# PSMA3 – Proteasome subunit alpha type in Macaca fascicularis

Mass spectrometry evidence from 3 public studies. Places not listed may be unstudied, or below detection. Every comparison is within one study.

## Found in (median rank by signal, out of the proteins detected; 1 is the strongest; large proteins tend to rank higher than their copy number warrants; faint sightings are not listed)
• liver — rank 660 of 4300 (1 study)
• sperm — rank 520 of 1500 (1 study)

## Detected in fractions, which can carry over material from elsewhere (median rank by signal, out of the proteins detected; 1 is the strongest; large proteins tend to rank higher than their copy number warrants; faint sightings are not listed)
• cerebral cortex, synaptosomes — rank 1300 of 7900 (1 study)